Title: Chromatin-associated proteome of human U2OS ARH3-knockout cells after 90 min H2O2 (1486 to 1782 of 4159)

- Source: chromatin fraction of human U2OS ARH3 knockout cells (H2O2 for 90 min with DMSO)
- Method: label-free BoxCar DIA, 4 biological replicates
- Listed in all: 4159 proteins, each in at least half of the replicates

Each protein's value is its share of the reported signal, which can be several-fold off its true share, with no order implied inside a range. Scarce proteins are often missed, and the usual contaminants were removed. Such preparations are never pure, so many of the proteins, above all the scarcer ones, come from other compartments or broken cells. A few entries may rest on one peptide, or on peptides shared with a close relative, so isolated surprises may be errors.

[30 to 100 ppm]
- ATP-binding cassette sub-family D member 3 (ABCD3)
- 3-ketoacyl-CoA thiolase, mitochondrial (ACAA2)
- Complex I assembly factor ACAD9, mitochondrial (ACAD9)
- Very long-chain specific acyl-CoA dehydrogenase, mitochondrial (ACADVL)
- Beta-centractin (ACTR1B/ACTR1A)
- ADAMTS-like protein 2 (ADAMTSL2)
- Mitochondrial inner membrane m-AAA protease component AFG3L2 (AFG3L2)
- S-adenosylhomocysteine hydrolase-like protein 1 (AHCYL1)
- Aminoacyl tRNA synthase complex-interacting multifunctional protein 2 (AIMP2)
- Aldehyde dehydrogenase X, mitochondrial (ALDH1B1)
- Methylmalonate-semialdehyde/malonate-semialdehyde dehydrogenase [acylating], mitochondrial (ALDH6A1)
- RNA demethylase ALKBH5 (ALKBH5)
- AMP deaminase 2 (AMPD2)
- Anaphase-promoting complex subunit 4 (ANAPC4)
- Ankyrin-2 (ANK2/AFG3L2)
- Anillin (ANLN)
- AP-1 complex subunit gamma-1 (AP1G1)
- DNA repair nuclease/redox regulator APEX1 (APEX1)
- DNA dC->dU-editing enzyme APOBEC-3C (APOBEC3C)
- ADP-ribosylation factor 5 (ARF5)
- AT-rich interactive domain-containing protein 4A (ARID4A)
- PRA1 family protein 3 (ARL6IP5)
- Actin-related protein 2/3 complex subunit 5 (ARPC5)
- Actin-related protein 2/3 complex subunit 5-like protein (ARPC5L)
- ATP synthase F(1) complex subunit gamma, mitochondrial (ATP5F1C)
- ATP synthase F(0) complex subunit f, mitochondrial (ATP5MF)
- BAR/IMD domain-containing adapter protein 2-like 1 (BAIAP2L1)
- Bromodomain adjacent to zinc finger domain protein 2B (BAZ2B)
- 18S rRNA (guanine-N(7))-methyltransferase (BUD23)
- UPF0598 protein C8orf82 (C8orf82)
- Multifunctional protein CAD (CAD)
- Calcium/calmodulin-dependent protein kinase type II subunit delta (CAMK2D)
- Cysteine--tRNA ligase, cytoplasmic (CARS1)
- Probable cysteine--tRNA ligase, mitochondrial (CARS2)
- Caveolae-associated protein 2 (CAVIN2)
- Chromobox protein homolog 2 (CBX2)
- Coiled-coil domain-containing protein 71L (CCDC71L)
- Coiled-coil domain-containing protein 9B (CCDC9B)
- Cell division cycle protein 20 homolog (CDC20)
- Hsp90 co-chaperone Cdc37 (CDC37)
- Cadherin-4 (CDH4)
- Cell surface hyaluronidase CEMIP2 (CEMIP2)
- Centromere protein K (CENPK)
- Centromere protein N (CENPN)
- Cilia- and flagella-associated protein 99 (CFAP99)
- Cofilin-2 (CFL2)
- Chromodomain-helicase-DNA-binding protein 1-like (CHD1L)
- Chromodomain-helicase-DNA-binding protein 8 (CHD8/CHD7)
- Cip1-interacting zinc finger protein (CIZ1)
- Cytoskeleton-associated protein 5 (CKAP5)
- Chloride intracellular channel protein 1 (CLIC1)
- Dual specificity protein kinase CLK1 (CLK1)
- Polyribonucleotide 5'-hydroxyl-kinase Clp1 (CLP1)
- Protein cornichon homolog 4 (CNIH4)
- CCR4-NOT transcription complex subunit 1 (CNOT1)
- 2',3'-cyclic-nucleotide 3'-phosphodiesterase (CNP)
- Coilin (COIL)
- Coronin-2A (CORO2A)
- Dipeptidyl peptidase 1 (CTSC)
- Cathepsin Z (CTSZ)
- Cullin-1 (CUL1)
- Cullin-5 (CUL5)
- NADH-cytochrome b5 reductase 3 (CYB5R3)
- Cytoplasmic FMR1-interacting protein 2 (CYFIP2)
- Drebrin-like protein (DBNL)
- DDB1- and CUL4-associated factor 7 (DCAF7)
- Dimethyladenosine transferase (DIMT1)
- Dihydrolipoyl dehydrogenase, mitochondrial (DLD)
- DnaJ homolog subfamily C member 3 (DNAJC3)
- Dihydropyrimidinase-related protein 3 (DPYSL3)
- Ribonuclease 3 (DROSHA)
- Cytoplasmic dynein 1 intermediate chain 2 (DYNC1I2)
- 3-beta-hydroxysteroid-Delta(8),Delta(7)-isomerase (EBP)
- EH domain-containing protein 2 (EHD2)
- Eukaryotic initiation factor 4A-II (EIF4A2)
- Elongin-C (ELOC)
- ER membrane protein complex subunit 1 (EMC1)
- Echinoderm microtubule-associated protein-like 4 (EML4)
- Histone acetyltransferase p300 (EP300/CREBBP)
- Protein 4.1 (EPB41)
- Enhancer of polycomb homolog 1 (EPC1)
- Ephrin type-A receptor 2 (EPHA2/EPHB2)
- Epoxide hydrolase 1 (EPHX1)
- Bifunctional glutamate/proline--tRNA ligase (EPRS1)
- General transcription and DNA repair factor IIH helicase subunit XPD (ERCC2)
- ERO1-like protein alpha (ERO1A)
- Persulfide dioxygenase ETHE1, mitochondrial (ETHE1)
- RNA-binding protein EWS (EWSR1)
- Exocyst complex component 7 (EXOC7)
- Exosome complex component RRP46 (EXOSC5)
- Histone-lysine N-methyltransferase EZH2 (EZH2)
- FAS-associated factor 2 (FAF2)
- Fatty acid synthase (FASN)
- F-box only protein 28 (FBXO28)
- Fumarate hydratase, mitochondrial (FH)
- Protein flightless-1 homolog (FLII)
- Fos-related antigen 2 (FOSL2)
- FAD-dependent oxidoreductase domain-containing protein 1 (FOXRED1)
- Guanine deaminase (GDA)
- Glia maturation factor beta (GMFB)
- Glycerol-3-phosphate dehydrogenase, mitochondrial (GPD2)
- Glutathione S-transferase kappa 1 (GSTK1)
- General transcription factor IIH subunit 3 (GTF2H3)
- General transcription factor IIH subunit 5 (GTF2H5)
- GTP-binding protein 4 (GTPBP4)
- Very-long-chain (3R)-3-hydroxyacyl-CoA dehydratase 3 (HACD3)
- Trifunctional enzyme subunit beta, mitochondrial (HADHB)
- Lymphoid-specific helicase (HELLS)
- HLA class I histocompatibility antigen, B alpha chain (HLA-B)
- Helicase-like transcription factor (HLTF)
- Heat shock protein beta-8 (HSPB8)
- 10 kDa heat shock protein, mitochondrial (HSPE1)
- Isoleucine--tRNA ligase, mitochondrial (IARS2)
- Isocitrate dehydrogenase [NAD] subunit beta, mitochondrial (IDH3B)
- Inhibitor of growth protein 5 (ING5)
- Chromatin-remodeling ATPase INO80 (INO80)
- Integrator complex subunit 6 (INTS6)
- Integrator complex subunit 6-like (INTS6L/INTS6)
- Integrator complex subunit 7 (INTS7)
- Importin-7 (IPO7)
- Transcription factor JunD (JUND)
- Histone acetyltransferase KAT5 (KAT5)
- Histone acetyltransferase KAT6B (KAT6B/KAT6A)
- Lysine-specific demethylase 2B (KDM2B)
- Kinesin-like protein KIF23 (KIF23)
- Kinesin-like protein KIF2C (KIF2C)
- Histone-lysine N-methyltransferase 2A (KMT2A)
- Histone-lysine N-methyltransferase 2B (KMT2B)
- Histone-lysine N-methyltransferase KMT5C (KMT5C)
- Lethal(3)malignant brain tumor-like protein 2 (L3MBTL2)
- Glutathione S-transferase LANCL1 (LANCL1)
- LanC-like protein 2 (LANCL2)
- L-lactate dehydrogenase B chain (LDHB)
- Inner nuclear membrane protein Man1 (LEMD3)
- Lethal(2) giant larvae protein homolog 1 (LLGL1)
- Lipoma-preferred partner (LPP)
- Protein LSM14 homolog B (LSM14B)
- Melanoma-associated antigen B2 (MAGEB2)
- MAU2 chromatid cohesion factor homolog (MAU2)
- Protein max (MAX)
- MBT domain-containing protein 1 (MBTD1/L3MBTL2)
- NAD-dependent malic enzyme, mitochondrial (ME2)
- Methyl-CpG-binding protein 2 (MECP2)
- Mediator of RNA polymerase II transcription subunit 14 (MED14)
- Mediator of RNA polymerase II transcription subunit 16 (MED16)
- Mediator of RNA polymerase II transcription subunit 17 (MED17)
- Mediator of RNA polymerase II transcription subunit 6 (MED6)
- 7SK snRNA methylphosphate capping enzyme (MEPCE)
- Microsomal glutathione S-transferase 2 (MGST2)
- Mitotic deacetylase-associated SANT domain protein (MIDEAS)
- Myeloid cell nuclear differentiation antigen (MNDA)
- ATPase MORC2 (MORC2)
- MAGUK p55 subfamily member 2 (MPP2/PALS2)
- Large ribosomal subunit protein uL15m (MRPL15)
- Large ribosomal subunit protein uL18m (MRPL18)
- Large ribosomal subunit protein bL20m (MRPL20)
- Large ribosomal subunit protein mL43 (MRPL43)
- Large ribosomal subunit protein mL44 (MRPL44)
- Large ribosomal subunit protein mL49 (MRPL49)
- Small ribosomal subunit protein mS25 (MRPS25)
- Small ribosomal subunit protein mS27 (MRPS27)
- Large ribosomal subunit protein mL65 (MRPS30)
- Small ribosomal subunit protein bS6m (MRPS6)
- mRNA turnover protein 4 homolog (MRTO4)
- Myeloid-derived growth factor (MYDGF)
- Myosin light chain kinase, smooth muscle (MYLK)
- Myosin-IIIb (MYO3B)
- Nucleosome assembly protein 1-like 1 (NAP1L1)
- BOS complex subunit NCLN (NCLN)
- NADH dehydrogenase [ubiquinone] 1 alpha subcomplex assembly factor 2 (NDUFAF2)
- Nestin (NES)
- NK-tumor recognition protein (NKTR)
- Nucleoside diphosphate kinase B (NME2)
- Nucleoside diphosphate kinase homolog 7 (NME7)
- Nicotinamide/nicotinic acid mononucleotide adenylyltransferase 1 (NMNAT1)
- RNA-binding protein Nova-2 (NOVA2)
- COUP transcription factor 2 (NR2F2)
- Vesicle-fusing ATPase (NSF)
- Kinetochore-associated protein NSL1 homolog (NSL1)
- Non-structural maintenance of chromosomes element 3 homolog (NSMCE3)
- 28S rRNA (cytosine-C(5))-methyltransferase (NSUN5)
- Endonuclease III-like protein 1 (NTHL1)
- Nuclear pore complex protein Nup155 (NUP155)
- Nucleoporin p54 (NUP54)
- Nuclear pore complex protein Nup88 (NUP88)
- OCIA domain-containing protein 1 (OCIAD1)
- OCIA domain-containing protein 2 (OCIAD2)
- 2-oxoglutarate dehydrogenase-like, mitochondrial (OGDHL)
- Origin recognition complex subunit 5 (ORC5)
- RNA polymerase II-associated factor 1 homolog (PAF1)
- Protein mono-ADP-ribosyltransferase PARP9 (PARP9)
- PHD finger protein 1 (PHF1)
- PHD finger protein 6 (PHF6)
- Pleckstrin homology-like domain family B member 2 (PHLDB2)
- Phosphatidylinositol 4-kinase alpha (PI4KA)
- Phosphatidylinositol 4-phosphate 5-kinase type-1 alpha (PIP5K1A)
- Mitochondrial-processing peptidase subunit alpha (PMPCA)
- Peptidyl-prolyl cis-trans isomerase H (PPIH)
- RING-type E3 ubiquitin-protein ligase PPIL2 (PPIL2)
- Peptidyl-prolyl cis-trans isomerase-like 4 (PPIL4)
- Peroxiredoxin-5, mitochondrial (PRDX5)
- Glucosidase 2 subunit beta (PRKCSH)
- Interferon-inducible double-stranded RNA-dependent protein kinase activator A (PRKRA)
- Proteasome subunit alpha type-3 (PSMA3)
- 26S proteasome non-ATPase regulatory subunit 11 (PSMD11)
- 26S proteasome non-ATPase regulatory subunit 12 (PSMD12)
- 26S proteasome non-ATPase regulatory subunit 3 (PSMD3)
- Small ribosomal subunit protein mS39 (PTCD3)
- Pumilio homolog 1 (PUM1/PUM2)
- Glutamine--tRNA ligase (QARS1)
- Ras-related protein Rab-18 (RAB18)
- Rac GTPase-activating protein 1 (RACGAP1)
- RNA-binding protein 26 (RBM26)
- Transcription factor p65 (RELA)
- RalBP1-associated Eps domain-containing protein 1 (REPS1)
- MHC class II regulatory factor RFX1 (RFX1)
- E3 ubiquitin-protein ligase BRE1B (RNF40)
- Ribosome production factor 1 (RPF1)
- Large ribosomal subunit protein eL30 (RPL30)
- Large ribosomal subunit protein uL29 (RPL35)
- Small ribosomal subunit protein eS21 (RPS21)
- Small ribosomal subunit protein eS24 (RPS24)
- Small ribosomal subunit protein eS7 (RPS7)
- Reticulon-4 (RTN4)
- Retinoic acid receptor RXR-beta (RXRB)
- Saccharopine dehydrogenase-like oxidoreductase (SCCPDH)
- Protein transport protein Sec23B (SEC23B)
- Sentrin-specific protease 3 (SENP3)
- Selenide, water dikinase 1 (SEPHS1)
- Septin-8 (SEPTIN8)
- Probable helicase senataxin (SETX)
- SAGA-associated factor 29 (SGF29)
- Electrogenic aspartate/glutamate antiporter SLC25A13, mitochondrial (SLC25A13)
- Kanadaptin (SLC4A1AP)
- Pre-mRNA-splicing factor SLU7 (SLU7)
- Structure-specific endonuclease subunit SLX4 (SLX4)
- Essential MCU regulator, mitochondrial (SMDT1)
- Beta-2-syntrophin (SNTB2)
- Sorting nexin-12 (SNX12)
- Signal peptidase complex subunit 2 (SPCS2)
- Spindlin-2B (SPIN2B)
- Proto-oncogene tyrosine-protein kinase Src (SRC)
- Signal recognition particle subunit SRP54 (SRP54)
- Signal recognition particle subunit SRP72 (SRP72)
- Signal recognition particle 9 kDa protein (SRP9)
- SRSF protein kinase 2 (SRPK2)
- Signal recognition particle receptor subunit beta (SRPRB)
- STING ER exit protein (STEEP1)
- Stomatin-like protein 2, mitochondrial (STOML2)
- Serine-threonine kinase receptor-associated protein (STRAP)
- Dolichyl-diphosphooligosaccharide--protein glycosyltransferase subunit STT3A (STT3A)
- Dolichyl-diphosphooligosaccharide--protein glycosyltransferase subunit STT3B (STT3B)
- Syntaxin-binding protein 3 (STXBP3)
- Inactive C-alpha-formylglycine-generating enzyme 2 (SUMF2)
- Transcription initiation factor TFIID subunit 10 (TAF10)
- Transcription initiation factor TFIID subunit 6 (TAF6)
- Serine/threonine-protein kinase TAO1 (TAOK1)
- F-box-like/WD repeat-containing protein TBL1XR1 (TBL1XR1)
- Transcription factor AP-4 (TFAP4)
- Dimethyladenosine transferase 2, mitochondrial (TFB2M)
- Thy-1 membrane glycoprotein (THY1)
- Protein timeless homolog (TIMELESS)
- Transmembrane protein 43 (TMEM43)
- Tensin-1 (TNS1)
- Target of EGR1 protein 1 (TOE1)
- Tonsoku-like protein (TONSL)
- Thyroid receptor-interacting protein 6 (TRIP6)
- Multifunctional methyltransferase subunit TRM112-like protein (TRMT112)
- Translin (TSN)
- Thymidylate synthase (TYMS)
- Ubinuclein-1 (UBN1)
- Ubiquinol-cytochrome c reductase complex assembly factor 1 (UQCC1)
- Nucleolar pre-ribosomal-associated protein 1 (URB1)
- Unhealthy ribosome biogenesis protein 2 homolog (URB2)
- U3 small nucleolar RNA-associated protein 14 homolog A (UTP14A)
- Vacuolar protein-sorting-associated protein 25 (VPS25)
- Vacuolar protein sorting-associated protein 35 (VPS35)
- WW domain-binding protein 4 (WBP4)
- Ribosome biogenesis protein WDR12 (WDR12)
- WD repeat-containing protein 75 (WDR75)
- WD repeat-containing protein 81 (WDR81)
- NEDD4-like E3 ubiquitin-protein ligase WWP2 (WWP2/ITCH/WWP1)
- Exportin-1 (XPO1)
- Tyrosine--tRNA ligase, mitochondrial (YARS2)
- Zinc finger CCCH domain-containing protein 4 (ZC3H4)
- Zinc finger CCCH-type antiviral protein 1 (ZC3HAV1)
- Zinc finger CCHC domain-containing protein 8 (ZCCHC8)
- Zinc finger CCHC-type and RNA-binding motif-containing protein 1 (ZCRB1)
- Zinc finger protein-like 1 (ZFPL1)
- Zinc finger MYND domain-containing protein 11 (ZMYND11)
- Zinc finger protein 22 (ZNF22)
- Zinc finger protein 280D (ZNF280D/ZNF280C)
- Zinc finger protein 428 (ZNF428)
- Zinc finger protein 496 (ZNF496)
- Zinc finger protein 516 (ZNF516)
- Zinc finger protein 687 (ZNF687)
- Zinc finger protein 740 (ZNF740)